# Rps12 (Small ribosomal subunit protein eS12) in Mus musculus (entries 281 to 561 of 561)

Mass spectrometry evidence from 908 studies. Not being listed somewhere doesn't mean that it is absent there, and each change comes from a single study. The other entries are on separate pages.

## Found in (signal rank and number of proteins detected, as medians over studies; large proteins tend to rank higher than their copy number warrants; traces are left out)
sciatic nerve | no. 1000 of 6400 (5 studies, 660 to 2000)
striatum | no. 890 of 4900 (10 studies, middle half 660 to 1200)
forebrain excitatory neurons | no. 880 of 4700 (1 study)
forebrain | no. 890 of 4700 (2 studies, 620 to 1200)
intestinal crypt (Paneth cell-enriched) | no. 410 of 1000 (1 study)
ileum (Mus musculus with Schistosoma mansoni) | no. 430 of 1100 (1 study)
Hoxb8-derived neutrophils | no. 820 of 3900 (1 study)
2-cell embryo | no. 570 of 1800 (2 studies, 530 to 600)
cerebral cortex | no. 900 of 4500 (15 studies, middle half 450 to 1200)
colon enterocytes | no. 520 of 1500 (1 study)
tendon | no. 740 of 3000 (2 studies, 660 to 830)
brain | no. 990 of 5300 (41 studies, middle half 780 to 1300)
embryo head | no. 1200 of 7400 (1 study)
blood plasma | no. 560 of 1600 (2 studies, 540 to 580)
8-cell embryo | no. 600 of 1900 (4 studies, 410 to 770)
corpus callosum | no. 1000 of 5100 (2 studies, 450 to 1600)
hippocampus | no. 900 of 4100 (46 studies, middle half 630 to 1100)
olfactory bulb | no. 860 of 3600 (3 studies, 210 to 910)
mixed forebrain culture | no. 820 of 3300 (1 study)
liver endothelial cells | no. 920 of 4100 (1 study)
B cells | no. 1100 of 6000 (3 studies, 340 to 1500)
tibialis anterior muscle | no. 640 of 1900 (4 studies, 380 to 810)
ventral tegmental area | no. 840 of 3200 (1 study)
aortic root | no. 730 of 2400 (1 study)
spinal cord | no. 850 of 3300 (5 studies, 520 to 1400)
KPK cells | no. 900 of 3700 (1 study)
cardiac endothelial cells | no. 690 of 2100 (1 study)
skeletal muscle fibers | no. 610 of 1700 (2 studies, 540 to 680)
astrocytes | no. 1200 of 6800 (2 studies, 640 to 1800)
tear fluid | no. 550 of 1300 (2 studies, 430 to 660)
mesangial cells | no. 910 of 3500 (1 study)
colon secretory progenitor cells | no. 520 of 1100 (1 study)
glomerular endothelial cells | no. 980 of 4000 (1 study)
cerebral microvessels | no. 750 of 2300 (1 study)
cortical thymic epithelial cells | no. 860 of 2900 (1 study)
inhibitory forebrain neurons | no. 980 of 3800 (1 study)
kidney (Mus musculus with Mouse kidney parvovirus) | no. 750 of 2100 (1 study)
cardiomyocytes | no. 700 of 1800 (3 studies, 610 to 750)
Th17 cells | no. 1100 of 4600 (2 studies, 150 to 2100)
4-cell embryo | no. 690 of 1700 (4 studies, 560 to 1000)
colon tuft cells | no. 480 of 830 (1 study)
urine | no. 800 of 2000 (1 study)
gonadal white adipose tissue | no. 580 of 1000 (1 study)
blood basophils | no. 1100 of 3700 (1 study)
naive CD8+ T cells | no. 1300 of 4700 (2 studies, 620 to 1900)
heart infarct border zone | no. 990 of 2900 (1 study)
KP-1 cells | no. 1100 of 3600 (1 study)
primary neurons | no. 1300 of 5000 (2 studies, 420 to 2200)
synovial fluid | no. 820 of 2000 (1 study)
diaphragm | no. 1500 of 6100 (1 study)
cone photoreceptors | no. 650 of 1100 (1 study)
ventral mesencephalon | no. 770 of 1500 (1 study)
rectus femoris muscle | no. 1100 of 2700 (1 study)
triceps brachii muscle | no. 920 of 2000 (1 study)
kidney cortex | no. 840 of 1700 (1 study)
thalamus | no. 1500 of 5200 (2 studies, 980 to 2100)
lymph node fibroblastic reticular cells | no. 1100 of 2800 (1 study)
bronchoalveolar lavage fluid | no. 950 of 1900 (2 studies, 600 to 1300)
nucleus accumbens | no. 970 of 1900 (3 studies, 840 to 2000)
medial forebrain bundle | no. 880 of 1500 (1 study)
cerebrospinal fluid | no. 1000 of 2000 (2 studies, 940 to 1100)
circle of Willis | no. 1500 of 4000 (1 study)
cultured hippocampal neurons | no. 1600 of 4400 (1 study)
N9 microglia | no. 2000 of 6300 (1 study)
medial prefrontal cortex | no. 1200 of 2400 (1 study)
caudate putamen | no. 980 of 1500 (1 study)
blood myeloid cells | no. 2200 of 6000 (1 study)
cortical astrocytes | no. 1900 of 3900 (2 studies, 390 to 3300)
NSC-34 cells | no. 2600 of 6300 (1 study)
MH22a cells | no. 2900 of 6300 (1 study)

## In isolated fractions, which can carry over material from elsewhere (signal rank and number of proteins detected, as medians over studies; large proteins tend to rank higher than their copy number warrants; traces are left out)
liver, nuclear extract | no. 46 of 6500 (1 study)
neocortex, polysomes | no. 28 of 2000 (1 study)
kidney, nuclear extract | no. 73 of 7200 (1 study)
MIN6 cells, culture medium | no. 30 of 1100 (1 study)
C2C12 cells, cytoplasm | no. 81 of 6900 (1 study)
cortical neuron soma, soma | no. 76 of 5800 (1 study)
frontal cortex, synaptosomes | no. 58 of 3000 (1 study)
J774 macrophages, light membranes | no. 60 of 3100 (1 study)
neocortex, 80S ribosomes | no. 60 of 2200 (1 study)
stem cells, chromatin | no. 88 of 4300 (1 study)
embryonic stem cells, nucleus | no. 93 of 4200 (3 studies, 43 to 110)
lung, nuclear extract | no. 130 of 7400 (1 study)
bone marrow, cytoplasm | no. 130 of 7300 (1 study)
embryonic tissues, ribosomes | no. 37 of 570 (1 study)
embryonic stem cells, ribosome pellet | no. 44 of 730 (1 study)
cortical neurons, membranes | no. 85 of 1900 (1 study)
iKras PDAC cells, OOPS organic phase | no. 100 of 2600 (1 study)
embryonic stem cells, cytosol | no. 130 of 3300 (1 study)
small intestinal epithelial cells, cytosol | no. 170 of 4900 (1 study)
testis, 80S ribosomes | no. 91 of 1400 (1 study)
forebrain, ribosome-enriched fraction | no. 52 of 400 (1 study)
embryonic stem cells, ribosome-associated proteins | no. 74 of 730 (1 study)
mesothelial cells, cytosol | no. 180 of 4200 (1 study)
bone marrow-derived dendritic cells, phagosomes | no. 140 of 2300 (1 study)
macrophages, ribosomes | no. 110 of 1400 (1 study)
pancreas, soluble fraction | no. 200 of 4000 (1 study)
hepatic stellate cells, cytosol | no. 200 of 3100 (1 study)
embryonic stem cells, acid-extracted histones | no. 120 of 1200 (1 study)
brain, pericentric heterochromatin | no. 190 of 2800 (1 study)
cytotoxic T cells, culture medium | no. 120 of 1000 (1 study)
pancreatic cancer cells, culture medium | no. 210 of 2800 (1 study)
Engelbreth-Holm-Swarm sarcoma, extracellular matrix | no. 160 of 1600 (1 study)
RAW264.7 cells, extracellular vesicles | no. 120 of 930 (1 study)
mesothelial cells, membranes | no. 300 of 6000 (1 study)
C2C12 cells, nucleus | no. 330 of 5800 (1 study)
small intestinal epithelial cells, membranes | no. 360 of 6400 (1 study)
9091 pancreatic cancer cells, culture medium | no. 240 of 2700 (1 study)
iKras PDAC cells, RNA-bound proteins (OOPS interface) | no. 220 of 2200 (1 study)
brain, nucleus | no. 260 of 3100 (1 study)
pancreas, extracellular matrix-enriched fraction | no. 170 of 1200 (1 study)
B16-F10 cells, protein aggregates | no. 180 of 1400 (1 study)
heart, decellularized extracellular matrix | no. 250 of 2600 (1 study)
induced regulatory T cells, cell surface | no. 240 of 2400 (1 study)
Neuro-2a cells, soluble fraction | no. 180 of 1300 (1 study)
cancer-associated fibroblasts, culture medium | no. 320 of 3400 (1 study)
liver, mitochondria | no. 270 of 2500 (2 studies, 240 to 310)
GT1-7 cells, light organelle pellet | no. 340 of 3500 (1 study)
primary hepatocytes, culture medium | no. 310 of 2900 (1 study)
adipocytes, extracellular vesicles | no. 240 of 1800 (1 study)
bone marrow neutrophils, neutrophil extracellular traps | no. 400 of 4600 (1 study)
brain endothelial cells, culture medium | no. 270 of 2000 (1 study)
bone marrow c-Kit+ cells, culture medium | no. 200 of 1000 (1 study)
brown adipocytes, mitochondria | no. 350 of 3200 (1 study)
MH-S cells, extracellular vesicles | no. 400 of 4300 (1 study)
8661 pancreatic cancer cells, culture medium | no. 320 of 2600 (1 study)
RAW264.7 osteoclast-like cells, extracellular vesicles | no. 150 of 610 (1 study)
liver, membranes | no. 370 of 3500 (1 study)
bone marrow neutrophils, neutrophil extracellular traps (Mus musculus with SFTS virus) | no. 410 of 4200 (1 study)
bone marrow, membranes | no. 600 of 8500 (1 study)
gonadal white adipocytes, culture medium | no. 540 of 6900 (1 study)
hepatic stellate cells, membranes | no. 410 of 3900 (1 study)
liver, nucleus | no. 350 of 2800 (1 study)
liver, cytoplasm | no. 550 of 6600 (1 study)
liver, extracellular vesicles | no. 250 of 1400 (1 study)
pachytene/diplotene/diakinesis spermatocytes, chromatin | no. 310 of 2000 (1 study)
astrocytes, culture medium | no. 400 of 3400 (1 study)
cerebral cortex, cytosol | no. 620 of 8200 (1 study)
4T1 cells, extracellular vesicles | no. 240 of 1100 (1 study)
embryonic fibroblasts, culture medium | no. 340 of 2300 (2 studies, 190 to 490)
Melan-a cells, culture medium | no. 210 of 850 (1 study)
skeletal muscle, soluble fraction | no. 400 of 3100 (1 study)
inferior colliculus, synaptosome-enriched P2 fraction | no. 500 of 4700 (1 study)
hippocampus, soluble fraction | no. 290 of 1500 (1 study)
Tm1 cells, culture medium | no. 240 of 940 (1 study)
brain, extracellular vesicles | no. 480 of 3700 (1 study)
embryonic fibroblasts, membranes | no. 500 of 3700 (1 study)
E0771 LM2 cells, plasma membrane | no. 480 of 3300 (1 study)
GT1-7 cells, mitochondria | no. 490 of 3400 (1 study)
cortical cultures, culture medium | no. 420 of 2500 (1 study)
tail tendon, soluble fraction | no. 430 of 2600 (1 study)
liver, extracellular matrix | no. 450 of 2800 (1 study)
embryonic stem cells, nuclear extract | no. 490 of 3200 (2 studies, 370 to 620)
liver, post-nuclear supernatant | no. 560 of 3800 (1 study)
embryonic stem cells, mitotic chromosomes | no. 520 of 3100 (1 study)
liver, pericentric heterochromatin | no. 430 of 2100 (1 study)
primary myoblasts, cytoplasm | no. 580 of 3800 (1 study)
embryonic fibroblasts, cytoplasm | no. 420 of 2000 (1 study)
prostate dorsolateral lobe, extracellular matrix | no. 330 of 1200 (1 study)
embryonic stem cells, chromatin | no. 590 of 3500 (4 studies, 390 to 1200)
cortical cultures, culture medium (Mus musculus with Human alphaherpesvirus 1) | no. 500 of 2600 (1 study)
retina photoreceptor segments, photoreceptor segments | no. 550 of 3000 (1 study)
bone marrow-derived macrophages, culture medium | no. 340 of 1200 (1 study)
C2C12 myotubes, culture medium | no. 350 of 1200 (1 study)
hippocampus, synaptosomes | no. 560 of 3100 (3 studies, 330 to 1400)
placenta, extracellular vesicles | no. 360 of 1200 (1 study)
hepatocytes, culture medium | no. 390 of 1400 (1 study)
lung, extracellular vesicles | no. 640 of 3600 (1 study)
hippocampus, cytosol | no. 950 of 7800 (1 study)
kidney, extracted fraction | no. 520 of 2300 (1 study)
heart, mitochondria | no. 520 of 2200 (2 studies, 180 to 860)
gastrocnemius muscle, soluble fraction | no. 770 of 4300 (1 study)
SCLC cells, extracellular vesicles | no. 560 of 2300 (1 study)
primary hepatocytes, insoluble fraction | no. 570 of 2200 (1 study)
pluripotent stem cells, chromatin | no. 920 of 5600 (1 study)
intestinal organoids, mitochondria | no. 650 of 2700 (1 study)
T-cell blasts, exosomes | no. 760 of 3500 (1 study)
brain microvessels, microvascular fragments | no. 1200 of 9100 (1 study)
brain endothelial cells, extracellular vesicles | no. 970 of 4900 (1 study)
retina, membranes | no. 900 of 4200 (1 study)
epiblast stem cells, chromatin | no. 910 of 4000 (1 study)
spinal cord, insoluble fraction | no. 890 of 3800 (1 study)
brown adipose tissue, mitochondria | no. 1100 of 4300 (1 study)
striatum, synaptosomes | no. 1600 of 7800 (1 study)
cerebral cortex, synaptosomes | no. 1600 of 8100 (1 study)
heart, membranes | no. 1300 of 4900 (1 study)
cortical neuron neurites, neurites | no. 1400 of 4500 (1 study)

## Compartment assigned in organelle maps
ribosome (UniProt gives nucleus and nucleolus) | kidney, liver, tibialis anterior muscle

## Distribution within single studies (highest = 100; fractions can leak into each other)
blastocyst 100, morula 45, germinal vesicle oocytes 22, metaphase II oocytes 15, down to 4-cell embryo 7
liver 100, kidney 35, brain 22
thymus 100, spleen 87, lung 22, kidney 11
blastocyst 100, morula 75, MII oocytes 49, 8-cell embryo 47, down to 4-cell embryo 30
skeletal muscle 100, muscle-tendon junction 74, tendon 49
liver 100, kidney 55, brain 38
liver 100, small intestine 64, bone marrow 55, spleen 46, down to brain 21
paw skin 100, dorsal root ganglion 86, dorsal spinal cord 41, sciatic nerve 24
fractions of neural stem cells: cytosol 100, whole 67, nucleus 33
fractions of 4T1 cells: 2800 g pellet 100, large extracellular vesicles 56, small extracellular vesicles 29, blebbisomes 29, down to motile vesicles 3

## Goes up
conditioned medium of lethally irradiated mouse 3T3-J2 fibroblast feeder cells; low-quality vs standard-quality feeder layer, medium at 6 h: 2.7-fold (n=3)
aorta segments of adult male Apoe-/- mice; angiotensin II infusion vs saline: 2-fold (n=48)
primary B cells from mouse lymph nodes, activated in culture; LPS + IL-4 stimulation vs naive: 2.1-fold (n=3)
primary B cells from mouse lymph nodes; activated vs naive: 2.5-fold (n=3)
CD19+ B cells sorted from lymph nodes of adult C57BL/6 mice; LPS and IL-4 (24 h) vs naive: 2-fold (n=3)
B cells purified from lymph nodes of adult C57BL/6 mice; anti-CD40 + IL-4 (40 h) vs naive: 1.6-fold (n=3)
B cells purified from lymph nodes of adult C57BL/6 mice; anti-IgM (40 h) vs naive: 2.4-fold (n=3)
B cells purified from lymph nodes of adult C57BL/6 mice; anti-IgM + anti-CD40 (40 h) vs naive: 2.5-fold (n=3)
B cells purified from lymph nodes of adult C57BL/6 mice; anti-IgM + anti-CD40 + IL-4 (40 h) vs naive: 2.2-fold (n=3)
B cells purified from lymph nodes of adult C57BL/6 mice; anti-IgM + IL-4 (40 h) vs naive: 2-fold (n=3)
blastocysts from C57BL/6J female x PWK/PhJ male mice, cultured in vitro from 8-cell embryos vs full-grown oocytes of C57BL/6J female mice; blastocyst vs full-grown oocyte: 3.1-fold (n=2)
primary CD4+ T cells from mice transduced with an empty vector; CD3/CD28 activation for 48 h vs non-stimulated, empty vector: 1.5-fold (n=4)
CD8+ T cells from wild-type mice; CD3/CD28 stimulation for 48 h vs not stimulated, Foxk1 knockout: 1.7-fold (n=4)
cochleae of male BALB/c mice vs cochleae of adult male BALB/c mice; neonatal vs normal-hearing adult: 1.9-fold (n=3)
corpus callosum of mice; lysolecithin lesion at 7 dpi vs no injection: 1.5-fold (n=4)
epididymal visceral white adipose tissue of mice; 8 weeks high-fat diet vs 8 weeks regular chow: 5.9-fold (n=5)
epididymal visceral white adipose tissue of mice; 4 weeks high-fat diet then 4 weeks chow vs 8 weeks regular chow: 5.9-fold (n=5)
heart tissue of mice; heterozygous Chchd10 mutant knock-in vs wild type: 1.6-fold (n=4)
immortalized mouse macrophages with CRISPR MARCKS knockout; LPS (6 h) vs untreated, in MARCKS knockout cells: 1.6-fold (n=3)
intestinal epithelial cells isolated from the colon of mice; wild-type Citrobacter rodentium infection vs uninfected: 1.3-fold (n=2)
liver of BALB/c nude mice; SEKI melanoma xenograft cachexia vs tumour-free controls, females: 1.3-fold (n=2)
liver of LAP-tTA/tetO-MYC mice; MYC-driven hepatocellular carcinoma (MYC on) vs normal liver (MYC off): 3-fold (n=9)
lung tissue of mice; bleomycin vs saline, in Vcan heterozygous mice: 1.6-fold (n=3)
cultured primary mouse mast cells; IL-4 vs untreated: 1.6-fold (n=4)
cultured primary mouse mast cells; IL-4 and IL-33 vs untreated: 2.4-fold (n=4)
cultured primary mouse mast cells; IgE, IL-4 and IL-33 vs untreated: 1.9-fold (n=4)
allograft tumors of mouse melanoma cells grown in C57BL/6 mice; Ndufs4 knockout vs non-targeting control: 1.3-fold (n=4)
mouse oocytes and pre-implantation embryos, zona pellucida removed; morula vs 8-cell embryo: 4-fold (n=2)
mouse oocytes and preimplantation embryos; morula vs 8-cell embryo: 1.6-fold (n=3)
naive CD4+ T cells purified from spleens of mice; 24 h activation with anti-CD3/CD28 vs resting, young mice: 2-fold (n=3)
mouse NIH-3T3 fibroblasts; valinomycin vs vehicle: 1.8-fold (n=3)
phagosomes isolated from RAW264.7 mouse macrophages; IFN-γ activation vs resting: 1.8-fold (n=3)
right ventricle of mice; Pkp2 conditional knockout vs control: 1.3-fold (n=5)
superior mesenteric artery of 14-week-old mice; smooth muscle-specific LRP1 knockout vs wild type: 2.7-fold (n=4)

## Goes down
secreted proteins in concentrated culture supernatant of mouse 9091 pancreatic cancer cells; trametinib plus nintedanib (7 days) vs untreated: 1.6-fold (n=3)
brain of C57BL/6J mice; 4 weeks vs 1 week of age: 1.9-fold (n=9)
C2C12 mouse myotubes; sorafenib vs DMSO: 1.8-fold (n=3)
EpCAM+ colonic epithelial cells sorted from distal colon of C57BL/6 mice; wild-type C. rodentium-attached cells (6 dpi) vs uninfected: 1.5-fold (n=3)
EpCAM+ colonic epithelial cells sorted from distal colon of C57BL/6 mice; CRM12 C. rodentium-attached cells (6 dpi) vs uninfected: 1.7-fold (n=3)
cultured mouse cells with mutant ZNG1 vs cultured mouse cells with wild-type ZNG1; ZNG1 mutant vs wild type, both with Beng50: 2.4-fold (n=4)
mouse embryonic fibroblasts and early iPSC colonies during reprogramming with Yamanaka factors; CYLD-deficient vs wild-type, day 3 of reprogramming: 2-fold (n=3)
mouse embryonic fibroblasts and early iPSC colonies during reprogramming with Yamanaka factors; CYLD-deficient vs wild-type, day 4 of reprogramming: 1.6-fold (n=3)
neutrophils differentiated from mouse Hoxb8 cells for 4 days vs mouse Hoxb8 cell-derived progenitors, before differentiation; day 4 neutrophils vs day 0 progenitors, control cells: 5.4-fold (n=3)
whole lenses of postnatal day 30 C57BL/6J mice vs whole lenses of postnatal day 1 C57BL/6J mice; postnatal day 30 vs postnatal day 1, wild type: 1.7-fold (n=3)
peptidisc membrane protein library from liver of mice; high-fat diet with ethanol in drinking water vs untreated: 2.8-fold (n=3)
mouse embryonic fibroblast (MEF) cells; osmotic stress (sucrose 450 mosm/L, 24 h) vs control medium, both Bpgm knockdown: 1.9-fold (n=5)
primary hepatocytes isolated from liver of adult male C57BL/6NTac mice and 2D-cultured vs liver of adult male C57BL/6NTac mice; 24 h 2D culture of primary hepatocytes vs whole liver: 1.7-fold (n=8)
back skin of mice; old vs young: 1.6-fold (n=4)
sorted male germ cells from mouse testis; early diplotene vs late pachytene spermatocytes: 1.9-fold (n=3)

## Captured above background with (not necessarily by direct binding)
affinity pull-downs from cultured mouse cells; FUS pull-down vs control pull-down: 5.9-fold (n=4)
streptavidin pull-downs from L3-L5 dorsal root ganglia of adult mice fed biotin water; Advillin-Cre TurboID vs Cre-negative control, both given biotin water: 5.3-fold (n=8)
anti-FLAG pull-downs from nuclear lysates of mouse embryonic stem cells; Smarca5-FLAG pull-down vs untagged wild-type control pull-down: quantified only in Smarca5-FLAG (n=3)
anti-FLAG pull-downs from mouse embryonic stem cells; GTF3C1 pull-down vs control pull-down: quantified only in GTF3C1 bait (n=3)
anti-GFP pull-downs from mouse fibroblasts expressing EGFP-tagged bait; EGFP-Fis1 pull-down vs EGFP-OMP25 pull-down: 2.2-fold (n=3)
TRAP eluates from hearts of RiboTag mice; HA ribosome pull-down vs control without HA, sham surgery: 31-fold (n=4)
TRAP eluates from hearts of RiboTag mice; HA ribosome pull-down vs control without HA, after transverse aortic constriction: 63-fold (n=4)
immunoprecipitates from mouse hippocampus extract; anti-α1 IP vs anti-Gria2/3 control IP: 2.5-fold (n=4)
streptavidin pull-downs from mouse N2a cells stably expressing myc-APEX2-CCNF; APEX2-CCNF biotinylation with biotin-phenol vs without biotin-phenol: 4.9-fold (n=3)
nucleic acid affinity pull-downs from lysates of mouse RAW 264.7 macrophages; 5' cap0 ssRNA vs 5' hydroxyl ssRNA: 3.2-fold (n=4)
nucleic acid affinity pull-downs from lysates of mouse RAW 264.7 macrophages; 5' cap0 dsRNA vs 5' hydroxyl dsRNA: quantified only in dsRNA-CAP0 (n=4)

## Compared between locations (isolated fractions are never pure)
extracellular vesicles from mouse 4T1 breast cancer cells; MoVes vs small EVs: 9.4-fold lower (n=3)
extracellular vesicles from mouse 4T1 breast cancer cells; MoVes vs large EVs: 24-fold lower (n=3)
Mus musculus brain; MDVs vs parental mitochondria, PINK1 wild-type: 2.7-fold higher (n=3)
Mus musculus; brain capillary fraction vs whole brain lysate: 1.7-fold higher (n=4)
Mus musculus; isolated brain endothelial cells vs full brain tissue: 1.8-fold higher (n=4)
Mus musculus; GFP-positive interneurons vs GFP-negative cells, both from sham mice: 1.7-fold higher (n=6)
Mus musculus; dorsal spinal cord vs dorsal root ganglia: 2-fold lower (n=6)
laser-capture microdissected regions of mouse small intestine; crypt region (Paneth cell-enriched) vs smooth muscle: 2-fold higher (n=3)
Mus musculus; kidney vs brain: 1.4-fold higher (n=2)
Mus musculus nuclear extract; kidney vs liver, ZT7: 1.9-fold lower (n=3)
Mus musculus; liver vs brain: 4.5-fold higher (n=2)
Mus musculus; liver vs brain: 2.6-fold higher (n=2)
Mus musculus; lung vs kidney: 1.9-fold higher (n=3)
Mus musculus membranes; lung vs liver: 3.2-fold lower (n=3)
Mus musculus nuclear extract; lung vs liver, ZT7: 2.8-fold lower (n=3)
mouse neural stem cells; nucleus vs whole cell input: 1.9-fold lower (n=4)
mouse neural stem cells; nucleus vs cytosol: 3-fold lower (n=4)
Mus musculus; outer nuclear layer vs photoreceptor segments, in control mice: 2.7-fold lower (n=6)
Mus musculus; epithelial cell-enriched fraction vs whole jejunum tissue: 1.5-fold lower (n=9)
Mus musculus T-cell blasts; TIS vs parental cell lysate: 5.5-fold lower (n=3)
Mus musculus T-cell blasts; exosomes vs parental cell lysate: 8.3-fold lower (n=3)
Mus musculus T-cell blasts; TIS vs parental cell lysate: 6.4-fold lower (n=3)
Mus musculus T-cell blasts; exosomes vs parental cell lysate: 3.5-fold lower (n=3)
soleus muscle of mice, dissected into parts; tendon vs central muscle: 2-fold lower (n=4)